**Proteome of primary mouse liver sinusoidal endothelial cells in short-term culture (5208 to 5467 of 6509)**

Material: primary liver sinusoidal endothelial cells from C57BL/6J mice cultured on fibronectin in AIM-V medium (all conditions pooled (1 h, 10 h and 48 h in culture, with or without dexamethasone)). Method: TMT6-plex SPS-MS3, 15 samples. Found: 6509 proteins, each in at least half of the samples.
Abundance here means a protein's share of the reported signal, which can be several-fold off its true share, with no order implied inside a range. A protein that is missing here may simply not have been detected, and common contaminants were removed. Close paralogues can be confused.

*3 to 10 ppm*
{"gene": "Abi2", "protein": "Abl interactor 2"}
{"gene": "Abl1", "protein": "Tyrosine-protein kinase ABL1"}
{"gene": "Acsf3", "protein": "Malonate--CoA ligase ACSF3, mitochondrial"}
{"gene": "Akap9", "protein": "A-kinase anchor protein 9"}
{"gene": "Amdhd1", "protein": "Probable imidazolonepropionase"}
{"gene": "Amfr", "protein": "E3 ubiquitin-protein ligase AMFR"}
{"gene": "Amotl1", "protein": "Angiomotin-like protein 1"}
{"gene": "Ankrd27", "protein": "Ankyrin repeat domain-containing protein 27"}
{"gene": "Ankrd50", "protein": "Ankyrin repeat domain 50"}
{"gene": "Ap5b1", "protein": "AP-5 complex subunit beta-1"}
{"gene": "Apbb1ip", "protein": "Amyloid beta A4 precursor protein-binding family B member 1-interacting protein"}
{"gene": "Apobec3", "protein": "DNA dC->dU-editing enzyme APOBEC-3"}
{"gene": "Arhgap12", "protein": "Rho GTPase-activating protein 12"}
{"gene": "Arhgap4", "protein": "Rho GTPase activating protein 4"}
{"gene": "Arhgef10l", "protein": "Rho guanine nucleotide exchange factor 10-like protein"}
{"gene": "Arl14ep", "protein": "ARL14 effector protein"}
{"gene": "Arl2", "protein": "ADP-ribosylation factor-like protein 2"}
{"gene": "Atrnl1", "protein": "Attractin-like protein 1"}
{"gene": "Atxn3", "protein": "Ataxin-3"}
{"gene": "Bpnt2", "protein": "Golgi-resident adenosine 3',5'-bisphosphate 3'-phosphatase"}
{"gene": "Brix1", "protein": "Ribosome biogenesis protein BRX1 homolog"}
{"gene": "Brms1l", "protein": "Breast cancer metastasis-suppressor 1-like protein"}
{"gene": "Bud13", "protein": "BUD13 homolog"}
{"gene": "Bud23", "protein": "18S rRNA (guanine-N(7))-methyltransferase"}
{"gene": "C1qtnf1", "protein": "Complement C1q tumor necrosis factor-related protein 1"}
{"gene": "C9orf72", "protein": "Guanine nucleotide exchange factor C9orf72 homolog"}
{"gene": "Cadm3", "protein": "Cell adhesion molecule 3"}
{"gene": "Cant1", "protein": "Soluble calcium-activated nucleotidase 1"}
{"gene": "Cblb", "protein": "E3 ubiquitin-protein ligase CBL-B"}
{"gene": "Cbr4", "protein": "3-oxoacyl-[acyl-carrier-protein] reductase"}
{"gene": "Cbs", "protein": "Cystathionine beta-synthase"}
{"gene": "Ccdc167", "protein": "Coiled-coil domain-containing protein 167"}
{"gene": "Ccdc8", "protein": "Coiled-coil domain-containing protein 8 homolog"}
{"gene": "Ccdc9b", "protein": "Coiled-coil domain-containing protein 9B"}
{"gene": "Ccnk", "protein": "Cyclin-K"}
{"gene": "Cd48", "protein": "CD48 antigen"}
{"gene": "Cdc42ep5", "protein": "Cdc42 effector protein 5"}
{"gene": "Cdk13", "protein": "Cyclin-dependent kinase 13"}
{"gene": "Cdkn1a", "protein": "Cyclin-dependent kinase inhibitor 1"}
{"gene": "Cenpa", "protein": "Histone H3-like centromeric protein A"}
{"gene": "Cenpv", "protein": "Centromere protein V"}
{"gene": "Cep41", "protein": "Centrosomal protein of 41 kDa"}
{"gene": "Cetn2", "protein": "Centrin-2"}
{"gene": "Cfap20", "protein": "Cilia- and flagella-associated protein 20"}
{"gene": "Chac2", "protein": "Putative glutathione-specific gamma-glutamylcyclotransferase 2"}
{"gene": "Clcn4", "protein": "H(+)/Cl(-) exchange transporter 4"}
{"gene": "Clcn6", "protein": "H(+)/Cl(-) exchange transporter 6"}
{"gene": "Clk3", "protein": "Dual specificity protein kinase CLK3"}
{"gene": "Clpb", "protein": "Mitochondrial disaggregase"}
{"gene": "Cmc2", "protein": "COX assembly mitochondrial protein 2 homolog"}
{"gene": "Coa5", "protein": "Cytochrome c oxidase assembly factor 5"}
{"gene": "Coq3", "protein": "Ubiquinone biosynthesis O-methyltransferase, mitochondrial"}
{"gene": "Coq7", "protein": "NADPH-dependent 3-demethoxyubiquinone 3-hydroxylase, mitochondrial"}
{"gene": "Coq9", "protein": "Ubiquinone biosynthesis protein COQ9, mitochondrial"}
{"gene": "Crim1", "protein": "Cysteine-rich motor neuron 1 protein"}
{"gene": "Cstf2t", "protein": "Cleavage stimulation factor subunit 2 tau variant"}
{"gene": "Ctla2b", "protein": "Protein CTLA-2-beta"}
{"gene": "Custos", "protein": "Protein CUSTOS"}
{"gene": "Cwc25", "protein": "Pre-mRNA-splicing factor CWC25 homolog"}
{"gene": "Cxcl10", "protein": "C-X-C motif chemokine 10"}
{"gene": "Cyld", "protein": "Ubiquitin carboxyl-terminal hydrolase CYLD"}
{"gene": "Cyp2c40", "protein": "Cytochrome P450 2C40"}
{"gene": "Cyp51a1", "protein": "Lanosterol 14-alpha demethylase"}
{"gene": "Cyth2", "protein": "Cytohesin-2"}
{"gene": "Ddx20", "protein": "Probable ATP-dependent RNA helicase DDX20"}
{"gene": "Ddx56", "protein": "Probable ATP-dependent RNA helicase DDX56"}
{"gene": "Dennd2d", "protein": "DENN domain-containing protein 2D"}
{"gene": "Dgke", "protein": "Diacylglycerol kinase epsilon"}
{"gene": "Diablo", "protein": "Diablo IAP-binding mitochondrial protein"}
{"gene": "Dis3l", "protein": "DIS3-like exonuclease 1"}
{"gene": "Dmwd", "protein": "Dystrophia myotonica WD repeat-containing protein"}
{"gene": "Dnlz", "protein": "DNL-type zinc finger protein"}
{"gene": "Dock10", "protein": "Dedicator of cytokinesis protein 10"}
{"gene": "Dph6", "protein": "Diphthine--ammonia ligase"}
{"gene": "Dsp", "protein": "Desmoplakin"}
{"gene": "Dstyk", "protein": "Dual serine/threonine and tyrosine protein kinase"}
{"gene": "Ear6", "protein": "Ear6 protein"}
{"gene": "Edem3", "protein": "ER degradation-enhancing alpha-mannosidase-like protein 3"}
{"gene": "Eif2ak4", "protein": "eIF-2-alpha kinase GCN2"}
{"gene": "Ep400", "protein": "E1A-binding protein p400"}
{"gene": "Epb41l3", "protein": "Band 4.1-like protein 3"}
{"gene": "Ercc1", "protein": "DNA excision repair protein ERCC-1"}
{"gene": "Erg28", "protein": "Ergosterol biosynthetic protein 28 homolog"}
{"gene": "Fahd1", "protein": "Oxaloacetate tautomerase FAHD1, mitochondrial"}
{"gene": "Faim", "protein": "Fas apoptotic inhibitory molecule 1"}
{"gene": "Fam219a", "protein": "Protein FAM219A"}
{"gene": "Fam76a", "protein": "Protein FAM76A"}
{"gene": "Fars2", "protein": "Phenylalanine--tRNA ligase, mitochondrial"}
{"gene": "Fcer1g", "protein": "High affinity immunoglobulin epsilon receptor subunit gamma"}
{"gene": "Fcgr1", "protein": "High affinity immunoglobulin gamma Fc receptor I"}
{"gene": "Fgfr1op2", "protein": "FGFR1 oncogene partner 2 homolog"}
{"gene": "Fggy", "protein": "FGGY carbohydrate kinase domain-containing protein"}
{"gene": "Fgr", "protein": "Tyrosine-protein kinase Fgr"}
{"gene": "Fibp", "protein": "Acidic fibroblast growth factor intracellular-binding protein"}
{"gene": "Fkbpl", "protein": "FK506-binding protein-like"}
{"gene": "Gan", "protein": "Gigaxonin"}
{"gene": "Gem", "protein": "GTP-binding protein GEM"}
{"gene": "Glmn", "protein": "Glomulin"}
{"gene": "Gon7", "protein": "EKC/KEOPS complex subunit GON7"}
{"gene": "Gpat3", "protein": "Glycerol-3-phosphate acyltransferase 3"}
{"gene": "Gtf2h4", "protein": "General transcription factor IIH subunit 4"}
{"gene": "Gtf3c2", "protein": "General transcription factor 3C polypeptide 2"}
{"gene": "Gys1", "protein": "Glycogen [starch] synthase, muscle"}
{"gene": "H2ac15/Hist1h2ap/Hist1h2ao/…", "protein": "Histone H2A type 1-K"}
{"gene": "Hdac10", "protein": "Polyamine deacetylase HDAC10"}
{"gene": "Hpgd", "protein": "15-hydroxyprostaglandin dehydrogenase [NAD(+)]"}
{"gene": "Hscb", "protein": "Iron-sulfur cluster co-chaperone protein HscB"}
{"gene": "Hsd3b7", "protein": "3 beta-hydroxysteroid dehydrogenase type 7"}
{"gene": "Hsf1", "protein": "Heat shock factor protein 1"}
{"gene": "Hspa13", "protein": "Heat shock 70 kDa protein 13"}
{"gene": "Igkv12-46", "protein": "Immunoglobulin kappa variable 12-46"}
{"gene": "Ing3", "protein": "Inhibitor of growth protein 3"}
{"gene": "Ints11", "protein": "Integrator complex subunit 11"}
{"gene": "Ints12", "protein": "Integrator complex subunit 12"}
{"gene": "Ints5", "protein": "Integrator complex subunit 5"}
{"gene": "Ints8", "protein": "Integrator complex subunit 8"}
{"gene": "Irak3", "protein": "Interleukin-1 receptor-associated kinase 3"}
{"gene": "Itga3", "protein": "Integrin alpha-3"}
{"gene": "Kifbp", "protein": "KIF-binding protein"}
{"gene": "Klc2", "protein": "Kinesin light chain 2"}
{"gene": "Klhdc4", "protein": "Kelch domain-containing protein 4"}
{"gene": "Krt19", "protein": "Keratin, type I cytoskeletal 19"}
{"gene": "Lbh", "protein": "Protein LBH"}
{"gene": "Ldlrap1", "protein": "Low density lipoprotein receptor adapter protein 1"}
{"gene": "Leng8", "protein": "Leukocyte receptor cluster member 8 homolog"}
{"gene": "Leprot", "protein": "Leptin receptor gene-related protein"}
{"gene": "Loxl2", "protein": "Lysyl oxidase homolog 2"}
{"gene": "Maoa", "protein": "Amine oxidase [flavin-containing] A"}
{"gene": "Mcat", "protein": "Malonyl-CoA-acyl carrier protein transacylase, mitochondrial"}
{"gene": "Med6", "protein": "Mediator of RNA polymerase II transcription subunit 6"}
{"gene": "Mettl14", "protein": "N(6)-adenosine-methyltransferase non-catalytic subunit METTL14"}
{"gene": "Mettl27", "protein": "Methyltransferase like 27"}
{"gene": "Mgat4b", "protein": "Alpha-1,3-mannosyl-glycoprotein 4-beta-N-acetylglucosaminyltransferase B"}
{"gene": "Mical3", "protein": "[F-actin]-monooxygenase MICAL3"}
{"gene": "Mios", "protein": "GATOR2 complex protein MIOS"}
{"gene": "Mon1a", "protein": "Vacuolar fusion protein MON1 homolog A"}
{"gene": "Morc2a", "protein": "ATPase MORC2A"}
{"gene": "Mrpl11", "protein": "Large ribosomal subunit protein uL11m"}
{"gene": "Mrpl21", "protein": "Large ribosomal subunit protein bL21m"}
{"gene": "Mrpl49", "protein": "Large ribosomal subunit protein mL49"}
{"gene": "Mrpl58", "protein": "Large ribosomal subunit protein mL62"}
{"gene": "Nab1", "protein": "NGFI-A-binding protein 1"}
{"gene": "Natd1", "protein": "Protein NATD1"}
{"gene": "Nbr1", "protein": "Next to BRCA1 gene 1 protein"}
{"gene": "Nde1", "protein": "Nuclear distribution protein nudE homolog 1"}
{"gene": "Nefh", "protein": "Neurofilament heavy polypeptide"}
{"gene": "Neu1", "protein": "Sialidase-1"}
{"gene": "Nfatc2ip", "protein": "NFATC2-interacting protein"}
{"gene": "Nip7", "protein": "60S ribosome subunit biogenesis protein NIP7 homolog"}
{"gene": "Nsd3", "protein": "Histone-lysine N-methyltransferase NSD3"}
{"gene": "Ophn1", "protein": "Oligophrenin-1"}
{"gene": "Orm1/Orm2", "protein": "Alpha-1-acid glycoprotein 1"}
{"gene": "Osbpl2", "protein": "Oxysterol-binding protein-related protein 2"}
{"gene": "Pacs2", "protein": "Phosphofurin acidic cluster sorting protein 2"}
{"gene": "Parl", "protein": "Presenilin-associated rhomboid-like protein, mitochondrial"}
{"gene": "Pck1", "protein": "Phosphoenolpyruvate carboxykinase, cytosolic [GTP]"}
{"gene": "Pdcd4", "protein": "Programmed cell death protein 4"}
{"gene": "Pde7b", "protein": "3',5'-cyclic-AMP phosphodiesterase 7B"}
{"gene": "Pdpk1", "protein": "3-phosphoinositide-dependent protein kinase 1"}
{"gene": "Pex11b", "protein": "Peroxisomal membrane protein 11B"}
{"gene": "Pfdn4", "protein": "Prefoldin subunit 4"}
{"gene": "Phactr2", "protein": "Phosphatase and actin regulator"}
{"gene": "Phf8", "protein": "Histone lysine demethylase PHF8"}
{"gene": "Phkb", "protein": "Phosphorylase b kinase regulatory subunit beta"}
{"gene": "Pias1", "protein": "E3 SUMO-protein ligase PIAS1"}
{"gene": "Piezo1", "protein": "Piezo-type mechanosensitive ion channel component 1"}
{"gene": "Pik3c2b", "protein": "Phosphatidylinositol-4-phosphate 3-kinase catalytic subunit type 2 beta"}
{"gene": "Pla2g4a", "protein": "Cytosolic phospholipase A2"}
{"gene": "Plcg2", "protein": "1-phosphatidylinositol 4,5-bisphosphate phosphodiesterase gamma-2"}
{"gene": "Pnpla7", "protein": "Patatin-like phospholipase domain-containing protein 7"}
{"gene": "Pnpo", "protein": "Pyridoxine-5'-phosphate oxidase"}
{"gene": "Ppan", "protein": "Suppressor of SWI4 1 homolog"}
{"gene": "Pphln1", "protein": "Periphilin-1"}
{"gene": "Ppif", "protein": "Peptidyl-prolyl cis-trans isomerase F, mitochondrial"}
{"gene": "Ppp1r12b", "protein": "Protein phosphatase 1 regulatory subunit 12B"}
{"gene": "Ppp2r5b", "protein": "Serine/threonine-protein phosphatase 2A 56 kDa regulatory subunit beta isoform"}
{"gene": "Prdm2", "protein": "PR domain zinc finger protein 2"}
{"gene": "Prr14", "protein": "Proline-rich protein 14"}
{"gene": "Prxl2b", "protein": "Prostamide/prostaglandin F synthase"}
{"gene": "Ptprj", "protein": "Receptor-type tyrosine-protein phosphatase eta"}
{"gene": "Pum3", "protein": "Pumilio homolog 3"}
{"gene": "Q8K207", "protein": "Uncharacterized protein C1orf21 homolog"}
{"gene": "R3hdm1", "protein": "R3H domain containing 1"}
{"gene": "Rab6b", "protein": "Ras-related protein Rab-6B"}
{"gene": "Ramac", "protein": "RNA guanine-N7 methyltransferase activating subunit"}
{"gene": "Rapgef5", "protein": "Rap guanine nucleotide exchange factor 5"}
{"gene": "Rasgrp3", "protein": "RAS, guanyl releasing protein 3"}
{"gene": "Rbm3", "protein": "RNA-binding protein 3"}
{"gene": "Rdh16f1", "protein": "RDH16 family member 1"}
{"gene": "Rfc4", "protein": "Replication factor C subunit 4"}
{"gene": "Rgs10", "protein": "Regulator of G-protein signaling 10"}
{"gene": "Rhoj", "protein": "Rho-related GTP-binding protein RhoJ"}
{"gene": "Rpap1", "protein": "RNA polymerase II-associated protein 1"}
{"gene": "Rpf2", "protein": "Ribosome production factor 2 homolog"}
{"gene": "Rpp40", "protein": "Ribonuclease P protein subunit p40"}
{"gene": "Rrp15", "protein": "RRP15-like protein"}
{"gene": "Rrs1", "protein": "Ribosome biogenesis regulatory protein homolog"}
{"gene": "Rtf2", "protein": "Replication termination factor 2"}
{"gene": "Scyl3", "protein": "Protein-associating with the carboxyl-terminal domain of ezrin"}
{"gene": "Sec11c", "protein": "Signal peptidase complex catalytic subunit SEC11C"}
{"gene": "Sec14l1", "protein": "SEC14-like protein 1"}
{"gene": "Selenom", "protein": "Selenoprotein M"}
{"gene": "Serpina1e", "protein": "Alpha-1-antitrypsin 1-5"}
{"gene": "Serpinb1a", "protein": "Leukocyte elastase inhibitor A"}
{"gene": "Serpinb9b", "protein": "R86"}
{"gene": "Serping1", "protein": "Plasma protease C1 inhibitor"}
{"gene": "Setd1a", "protein": "Histone-lysine N-methyltransferase SETD1A"}
{"gene": "Setd2", "protein": "Histone-lysine N-methyltransferase SETD2"}
{"gene": "Setdb1", "protein": "Histone-lysine N-methyltransferase SETDB1"}
{"gene": "Shoc2", "protein": "Leucine-rich repeat protein SHOC-2"}
{"gene": "Slain1", "protein": "SLAIN motif-containing protein 1"}
{"gene": "Slc25a45", "protein": "Solute carrier family 25 member 45"}
{"gene": "Slc30a9", "protein": "Proton-coupled zinc antiporter SLC30A9, mitochondrial"}
{"gene": "Slc35c1", "protein": "GDP-fucose transporter 1"}
{"gene": "Slc38a9", "protein": "Neutral amino acid transporter 9"}
{"gene": "Slc7a8", "protein": "Large neutral amino acids transporter small subunit 2"}
{"gene": "Slc9a6", "protein": "Sodium/hydrogen exchanger 6"}
{"gene": "Smad5", "protein": "Mothers against decapentaplegic homolog 5"}
{"gene": "Smg5", "protein": "Nonsense-mediated mRNA decay factor SMG5"}
{"gene": "Smg9", "protein": "Nonsense-mediated mRNA decay factor SMG9"}
{"gene": "Smpdl3b", "protein": "Acid sphingomyelinase-like phosphodiesterase 3b"}
{"gene": "Snrnp27", "protein": "U4/U6.U5 small nuclear ribonucleoprotein 27 kDa protein"}
{"gene": "Spry4", "protein": "Protein sprouty homolog 4"}
{"gene": "Sptbn2", "protein": "Spectrin beta chain"}
{"gene": "Ssh1", "protein": "Protein phosphatase Slingshot homolog 1"}
{"gene": "Ssu72", "protein": "RNA polymerase II subunit A C-terminal domain phosphatase SSU72"}
{"gene": "Stk11", "protein": "Serine/threonine-protein kinase STK11"}
{"gene": "Sult1d1", "protein": "Sulfotransferase 1 family member D1"}
{"gene": "Syf2", "protein": "Pre-mRNA-splicing factor SYF2"}
{"gene": "Syvn1", "protein": "E3 ubiquitin-protein ligase synoviolin"}
{"gene": "Tbrg1", "protein": "Transforming growth factor beta regulator 1"}
{"gene": "Tbxa2r", "protein": "Thromboxane A2 receptor"}
{"gene": "Tead1", "protein": "Transcriptional enhancer factor TEF-1"}
{"gene": "Terf2", "protein": "Telomeric repeat-binding factor 2"}
{"gene": "Themis2", "protein": "Protein THEMIS2"}
{"gene": "Tie1", "protein": "Tyrosine-protein kinase receptor Tie-1"}
{"gene": "Tmed1", "protein": "Transmembrane emp24 domain-containing protein 1"}
{"gene": "Tnfaip8", "protein": "Tumor necrosis factor alpha-induced protein 8"}
{"gene": "Tnfrsf10b", "protein": "Tumor necrosis factor receptor superfamily member 10B"}
{"gene": "Tomm40l", "protein": "Mitochondrial import receptor subunit TOM40B"}
{"gene": "Traf2", "protein": "TNF receptor-associated factor 2"}
{"gene": "Tram1", "protein": "Translocating chain-associated membrane protein 1"}
{"gene": "Trim65", "protein": "E3 ubiquitin-protein ligase TRIM65"}
{"gene": "Ttc5", "protein": "Tetratricopeptide repeat protein 5"}
{"gene": "Ttyh3", "protein": "Protein tweety homolog 3"}
{"gene": "Txndc9", "protein": "Thioredoxin domain-containing protein 9"}
{"gene": "Ubqln4", "protein": "Ubiquilin-4"}
{"gene": "Usp16", "protein": "Ubiquitin carboxyl-terminal hydrolase 16"}
{"gene": "Usp6nl", "protein": "USP6 N-terminal-like protein"}
{"gene": "Vma21", "protein": "Vacuolar ATPase assembly integral membrane protein Vma21"}
{"gene": "Wac", "protein": "WW domain-containing adapter protein with coiled-coil"}
{"gene": "Wdr59", "protein": "GATOR2 complex protein WDR59"}
{"gene": "Wdr73", "protein": "Integrator complex assembly factor WDR73"}
{"gene": "Wdr77", "protein": "Methylosome protein WDR77"}
{"gene": "Yipf3", "protein": "Protein YIPF3"}
{"gene": "Zfp36l1", "protein": "mRNA decay activator protein ZFP36L1"}
{"gene": "Znf148", "protein": "Zinc finger protein 148"}
{"gene": "Znf592", "protein": "Zinc finger protein 592"}
{"gene": "Znf800", "protein": "Zinc finger protein 800"}
{"gene": "Zscan26", "protein": "Zinc finger and SCAN domain-containing protein 26"}